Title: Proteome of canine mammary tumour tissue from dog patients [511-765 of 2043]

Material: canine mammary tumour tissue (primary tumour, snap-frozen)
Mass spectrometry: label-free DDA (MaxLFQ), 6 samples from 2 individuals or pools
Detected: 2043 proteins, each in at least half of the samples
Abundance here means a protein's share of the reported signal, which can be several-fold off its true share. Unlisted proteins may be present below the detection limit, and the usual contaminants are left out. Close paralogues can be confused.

CALR (Calreticulin): 0.027%, seen in 4 of 6; WDR1 (WD repeat domain 1): 0.027%; EIF4A3 (RNA helicase): 0.027%; LSM3 (U6 snRNA-associated Sm-like protein LSm3): 0.027%; IDH1 (Isocitrate dehydrogenase): 0.027%; CD163 (Scavenger receptor cysteine-rich type 1 protein M130): 0.027%; APPL1 (Adaptor protein, phosphotyrosine interacting with PH domain and leucine zipper 1): 0.027%; RPL13 (60S ribosomal protein L13): 0.027%; DDB1 (DNA damage-binding protein 1): 0.027%; RPL18 (Large ribosomal subunit protein eL18): 0.027%; MFSD10 (Major facilitator superfamily domain containing 10): 0.027%; GOT1 (Aspartate aminotransferase): 0.027%; DAD1 (Dolichyl-diphosphooligosaccharide--protein glycosyltransferase subunit DAD1): 0.027%.
ALDH1A1 (Aldedh domain-containing protein): 0.027%; PLOD1 (Procollagen-lysine 5-dioxygenase): 0.027%; SOD1 (Superoxide dismutase): 0.027%, seen in 4 of 6; DHX15 (RNA helicase): 0.027%; SEC23A (Protein transport protein SEC23): 0.026%; MPST (Mercaptopyruvate sulfurtransferase): 0.026%; SURF4 (Surfeit locus protein 4): 0.026%; MMRN2 (Multimerin 2): 0.026%; SRSF5 (Serine and arginine rich splicing factor 5): 0.026%, seen in 5 of 6; SF1 (Splicing factor 1): 0.026%; CCT4 (T-complex protein 1 subunit delta): 0.026%; LRRC59 (Leucine rich repeat containing 59): 0.026%; NDUFS1 (NADH-ubiquinone oxidoreductase 75 kDa subunit, mitochondrial): 0.026%.
NIBAN2 (Niban apoptosis regulator 2): 0.026%; PSMD3 (Proteasome 26S subunit, non-ATPase 3): 0.026%; F6XLB5 (PDZ domain-containing protein): 0.026%; STAT3 (Signal transducer and activator of transcription): 0.026%; SEC61A1 (Protein transport protein Sec61 subunit alpha isoform 1): 0.026%, seen in 5 of 6; PLXNB2 (Plexin B2): 0.025%; SF3B3 (Splicing factor 3b subunit 3): 0.025%; SYNM (Synemin): 0.025%; DYRK1B (Dual specificity tyrosine phosphorylation regulated kinase 1B): 0.025%, seen in 5 of 6; MAVS (Mitochondrial antiviral signaling protein): 0.025%; RAB11A (Ras-related protein Rab-11A): 0.025%; RAB1A (Ras-related protein Rab-1A): 0.025%; RAB6A (RAB6A, member RAS oncogene family): 0.025%.
RCN1 (Reticulocalbin 1): 0.025%; EIF4G1 (Eukaryotic translation initiation factor 4 gamma 1): 0.025%; TRAP1 (TNF receptor associated protein 1): 0.025%; HNRNPUL2 (Uncharacterized protein): 0.025%; AK1 (Adenylate kinase isoenzyme 1): 0.025%; DCTN2 (Dynactin subunit 2): 0.025%; NDUFA9 (NADH:ubiquinone oxidoreductase subunit A9): 0.025%; E2QUJ4 (Cleavage and polyadenylation specificity factor subunit 5): 0.025%; LANCL1 (LanC like 1): 0.025%; CALD1 (Caldesmon 1): 0.025%; HNRNPA3 (Heterogeneous nuclear ribonucleoprotein A3): 0.025%; SFXN1 (Sidoreflexin): 0.025%; RARS1 (Arginine--tRNA ligase, cytoplasmic): 0.025%.
F2Z4N1 (Uncharacterized protein): 0.025%; ACAD8 (Acyl-CoA dehydrogenase family member 8): 0.025%; DLA-64 (Ig-like domain-containing protein): 0.024%, seen in 5 of 6; HIP1R (Huntingtin interacting protein 1 related): 0.024%; SNRPB (Small nuclear ribonucleoprotein-associated protein): 0.024%; ACTR3 (Actin related protein 3): 0.024%; E2R3Q7 (N-acetylglucosamine-6-phosphate deacetylase): 0.024%; SF3B2 (Splicing factor 3b subunit 2): 0.024%; SHMT2 (Serine hydroxymethyltransferase): 0.024%; FERMT2 (Fermitin family member 2): 0.024%; ARHGAP45 (Adipsin): 0.024%; TRIOBP (TRIO and F-actin binding protein): 0.024%; TARDBP (TAR DNA-binding protein 43): 0.024%.
STIP1 (Stress induced phosphoprotein 1): 0.024%; MAT2A (S-adenosylmethionine synthase): 0.024%; CYB5R3 (NADH-cytochrome b5 reductase 3): 0.024%; LAMP2 (Lysosomal associated membrane protein 2): 0.024%; PAK2 (Non-specific serine/threonine protein kinase): 0.024%; SRSF2 (Serine/arginine-rich splicing factor 2): 0.023%, seen in 5 of 6; STOM (Stomatin): 0.023%; PREP (Post-proline cleaving enzyme): 0.023%; EHD1 (EH domain containing 1): 0.023%; UGDH (UDP-glucose 6-dehydrogenase): 0.023%; NDUFV1 (NADH dehydrogenase [ubiquinone] flavoprotein 1, mitochondrial): 0.023%; SLC25A12 (Solute carrier family 25 member 12): 0.023%; CPT1A (Carnitine O-palmitoyltransferase): 0.023%.
HYOU1 (Hypoxia up-regulated 1): 0.023%; NDUFS3 (Complex I-30kD): 0.023%; J9NWG3 (Histone H2B): 0.023%; P18470 (DLA class II histocompatibility antigen, DR-1 beta chain): 0.023%; HNRNPC (RRM domain-containing protein): 0.023%; ATP6V1B2 (Vacuolar proton pump subunit B): 0.023%; NCL (Nucleolin): 0.023%, seen in 4 of 6; MYBBP1A (MYB binding protein 1a): 0.023%; DPP7 (Dipeptidyl peptidase 7): 0.023%; FAM114A1 (Family with sequence similarity 114 member A1): 0.023%, seen in 5 of 6; UBQLN1 (Ubiquilin 1): 0.023%; HDLBP (High density lipoprotein binding protein): 0.023%; DMBT1 (Deleted in malignant brain tumors 1 protein): 0.023%, seen in 5 of 6.
UQCRFS1 (Cytochrome b-c1 complex subunit Rieske, mitochondrial): 0.023%; TST (Sulfurtransferase): 0.023%; QARS1 (Glutaminyl-tRNA synthetase): 0.022%; PSMA6 (Proteasome subunit alpha type): 0.022%; DCPS: 0.022%; EIF3D (Eukaryotic translation initiation factor 3 subunit D): 0.022%; FKBP4 (Peptidylprolyl isomerase): 0.022%; ACTR2 (Actin-related protein 2): 0.022%; C1QB (Complement C1q B chain): 0.022%; NID2 (Nidogen 2): 0.022%; LOC476006 (Glutathione transferase): 0.022%; SHMT1 (Serine hydroxymethyltransferase): 0.022%, seen in 5 of 6; TPR (Nucleoprotein TPR): 0.022%.
CTBP1 (C-terminal binding protein 1): 0.022%; FLOT1 (Flotillin): 0.022%; MRI1 (Methylthioribose-1-phosphate isomerase): 0.022%; PI16 (Peptidase inhibitor 16): 0.022%; PSMB4 (Proteasome subunit beta): 0.022%; MAT2B (Methionine adenosyltransferase 2 subunit beta): 0.022%; HNRNPH2 (Heterogeneous nuclear ribonucleoprotein H2): 0.022%; PSMD13 (26S proteasome non-ATPase regulatory subunit 13): 0.022%; PSMD1 (26S proteasome non-ATPase regulatory subunit 1): 0.022%; M6PR (Mannose-6-phosphate receptor, cation dependent): 0.021%; UQCRB (Cytochrome b-c1 complex subunit 7): 0.021%; DNM2 (Dynamin GTPase): 0.021%; ETHE1 (ETHE1 persulfide dioxygenase): 0.021%.
IGF2R (Insulin like growth factor 2 receptor): 0.021%; CLEC3B (C-type lectin domain family 3 member B): 0.021%; LOC475937 (Transaldolase): 0.021%; SSH3 (Slingshot protein phosphatase 3): 0.021%; PSMB5 (Proteasome subunit beta): 0.021%; HNRNPUL1 (Heterogeneous nuclear ribonucleoprotein U like 1): 0.021%; TUBB6 (Tubulin beta chain): 0.021%; EPRS1 (Glutamyl-tRNA synthetase): 0.021%; SEPTIN8 (Septin 8): 0.021%; CNPY2 (Saposin B-type domain-containing protein): 0.021%; A0A5F4DCY9 (Ig-like domain-containing protein): 0.021%; EDC4 (Enhancer of mRNA-decapping protein 4): 0.021%; DPYSL3 (Dihydropyrimidinase like 3): 0.021%.
METTL7A (Methyltransferase like 7A): 0.021%; NIT2 (Nitrilase family member 2): 0.021%; FN3KRP (Protein-ribulosamine 3-kinase): 0.021%; SACM1L (SAC1 like phosphatidylinositide phosphatase): 0.021%; RPS13 (40S ribosomal protein S13): 0.021%, seen in 5 of 6; ERAP1 (Aminopeptidase): 0.02%; RAB2A (Ras-related protein Rab-2A): 0.02%; SSR4 (Signal sequence receptor subunit delta): 0.02%; DDX1 (ATP-dependent RNA helicase DDX1): 0.02%; EIF3F (Eukaryotic translation initiation factor 3 subunit F): 0.02%; SEC11A (Signal peptidase complex catalytic subunit SEC11A): 0.02%; RPL10A (Uncharacterized protein): 0.02%, seen in 5 of 6; ALDH4A1 (Aldehyde dehydrogenase family 4 member A1): 0.02%.
VNN1 (Pantetheinase): 0.02%; ENAH (ENAH actin regulator): 0.02%, seen in 5 of 6; TARS1 (Threonyl-tRNA synthetase): 0.02%; RCC2 (Regulator of chromosome condensation 2): 0.02%; AMBP (Alpha-1-microglobulin): 0.02%; ECM1 (Extracellular matrix protein 1): 0.02%; IGFALS (Insulin like growth factor binding protein acid labile subunit): 0.019%; MYG1 (Chromosome 27 C12orf10 homolog): 0.019%; MTHFD1 (C-1-tetrahydrofolate synthase, cytoplasmic): 0.019%; NSFL1C (NSFL1 cofactor p47): 0.019%; PSMA5 (Proteasome subunit alpha type): 0.019%; AP2A2 (AP-2 complex subunit alpha): 0.019%; PLIN3 (Perilipin): 0.019%.
ANKFY1 (Ankyrin repeat and FYVE domain containing 1): 0.019%; ACE (Angiotensin-converting enzyme): 0.019%; GCN1 (GCN1 activator of EIF2AK4): 0.019%; NCCRP1 (Non-specific cytotoxic cell receptor protein 1 homolog (zebrafish)): 0.019%; AHCYL1 (Adenosylhomocysteinase like 1): 0.019%, seen in 4 of 6; AHSA1 (Activator of HSP90 ATPase activity 1): 0.019%; GRB2 (Growth factor receptor bound protein 2): 0.019%; XPO7 (Exportin 7): 0.019%; TFPT (40S ribosomal protein S9): 0.019%; TJP1 (Tight junction protein 1): 0.019%; SMARCC2 (SWI/SNF related, matrix associated, actin dependent regulator of chromatin subfamily c member 2): 0.019%; LOC491239 (Uncharacterized protein): 0.019%; LIMA1 (LIM domain and actin binding 1): 0.019%.
GNAI3 (G protein subunit alpha i3): 0.019%; PSMD8 (26S proteasome non-ATPase regulatory subunit 8): 0.019%; SNX18 (Sorting nexin 18): 0.019%; THRAP3 (Thyroid hormone receptor associated protein 3): 0.019%; FETUB (Fetuin B): 0.019%; GALK1 (Galactokinase): 0.019%; CAND1 (Cullin associated and neddylation dissociated 1): 0.019%; LTBP2 (Latent transforming growth factor beta binding protein 2): 0.018%; PEA15 (15 kDa phosphoprotein enriched in astrocytes): 0.018%; C2 (C3/C5 convertase): 0.018%; STT3A (Dolichyl-diphosphooligosaccharide--protein glycosyltransferase subunit STT3A): 0.018%; HIBCH (3-hydroxyisobutyryl-CoA hydrolase, mitochondrial): 0.018%; PLCD1 (Phosphoinositide phospholipase C): 0.018%.
GDI2 (Rab GDP dissociation inhibitor beta): 0.018%; SQOR (Pyr_redox_2 domain-containing protein): 0.018%; UBR4 (Ubiquitin protein ligase E3 component n-recognin 4): 0.018%; EGFR (Receptor protein-tyrosine kinase): 0.018%; THOP1 (Thimet oligopeptidase 1): 0.018%; RAB14 (Ras-related protein Rab-14): 0.018%; MNDA (Myeloid cell nuclear differentiation antigen): 0.018%; SMC3 (Structural maintenance of chromosomes protein): 0.018%; EPB41L2 (Erythrocyte membrane protein band 4.1 like 2): 0.018%; EPHX1 (Epoxide hydrolase): 0.018%; MAOA (Amine oxidase [flavin-containing] A): 0.018%; EIF2S3 (Protein-synthesizing GTPase): 0.018%; IQGAP2 (IQ motif containing GTPase activating protein 2): 0.018%.
COMT (Catechol O-methyltransferase): 0.018%; IMMT (MICOS complex subunit MIC60): 0.018%; SNTB2 (Syntrophin beta 2): 0.018%; LEMD2 (LEM domain containing 2): 0.017%; RAB21 (Ras-related protein Rab-21): 0.017%; CFL1 (Cofilin, non-muscle isoform): 0.017%; YWHAB (Tyrosine 3-monooxygenase/tryptophan 5-monooxygenase activation protein beta): 0.017%; ADPRS (ADP-ribosylhydrolase like 2): 0.017%; PTPN11 (Protein-tyrosine-phosphatase): 0.017%; EIF3E (Eukaryotic translation initiation factor 3 subunit E): 0.017%; MTAP (S-methyl-5-thioadenosine phosphorylase): 0.017%; MAP1S (Microtubule associated protein 1S): 0.017%; CFI (Complement factor I): 0.017%, seen in 5 of 6.
HNRNPF (Heterogeneous nuclear ribonucleoprotein F): 0.017%; RPS27L (40S ribosomal protein S27): 0.017%, seen in 3 of 6; ECH1 (Enoyl-CoA hydratase 1): 0.017%; IDH3B (Isocitrate dehydrogenase): 0.017%; PRKAR1A (Protein kinase cAMP-dependent type I regulatory subunit alpha): 0.017%; PCYOX1 (Prenylcysteine oxidase 1): 0.017%; C8B (Complement component 8 subunit beta): 0.017%; HSPA4 (Heat shock 70 kDa protein 4): 0.017%; TJP2 (Tight junction protein 2): 0.017%; PFKP (6-phosphofructokinase): 0.017%; AFP (Serum albumin): 0.017%; AUH (AU RNA binding methylglutaconyl-CoA hydratase): 0.017%; UBE2V1 (Ubiquitin conjugating enzyme E2 V1): 0.017%, seen in 5 of 6.
TFRC (Transferrin receptor protein 1): 0.017%; EIF2S1 (Eukaryotic translation initiation factor 2 subunit 1): 0.017%; KHDRBS1 (KH RNA binding domain containing, signal transduction associated 1): 0.017%; TCIRG1 (V-type proton ATPase subunit a): 0.017%; PFAS (Formylglycinamide ribonucleotide amidotransferase): 0.017%; MACROD1 (Mono-ADP ribosylhydrolase 1): 0.017%; PCOLCE (Procollagen C-endopeptidase enhancer): 0.017%; LARS1 (Leucyl-tRNA synthetase): 0.017%; SH3GLB1 (Endophilin-B1): 0.017%; GOLPH3L (Golgi phosphoprotein 3 like): 0.017%, seen in 3 of 6; ITIH4 (Inter-alpha-trypsin inhibitor heavy chain 4): 0.017%; PEBP1 (Phosphatidylethanolamine-binding protein 1): 0.017%; PPT1 (Palmitoyl-protein hydrolase 1): 0.017%.
SCAMP2 (Secretory carrier-associated membrane protein): 0.017%; LAD1 (Ladinin 1): 0.017%; FERMT3 (Fermitin family member 3): 0.017%; A0A5F4CVW0 (OxoGdeHyase_C domain-containing protein): 0.016%; SLC25A1 (Solute carrier family 25 member 1): 0.016%; ETFDH (Electron transfer flavoprotein-ubiquinone oxidoreductase): 0.016%; YWHAZ (14_3_3 domain-containing protein): 0.016%; PACSIN3 (Protein kinase C and casein kinase substrate in neurons 3): 0.016%; LMAN1 (Lectin, mannose binding 1): 0.016%, seen in 5 of 6; RPL3 (Uncharacterized protein): 0.016%; PHLPP2 (AP-1 complex subunit gamma): 0.016%; ACADL (Long-chain specific acyl-CoA dehydrogenase, mitochondrial): 0.016%; MRC2 (Mannose receptor C type 2): 0.016%.
EML4 (EMAP like 4): 0.016%; ITIH1 (Inter-alpha-trypsin inhibitor heavy chain 1): 0.016%; PPP2R2A (Serine/threonine-protein phosphatase 2A 55 kDa regulatory subunit B): 0.016%; UQCRQ (Complex III subunit 8): 0.016%; KIF5B (Kinesin-like protein): 0.016%; TGFB1I1 (Transforming growth factor beta-1-induced transcript 1 protein): 0.016%; IPO5 (Importin 5): 0.016%; RELA (RELA proto-oncogene, NF-kB subunit): 0.016%.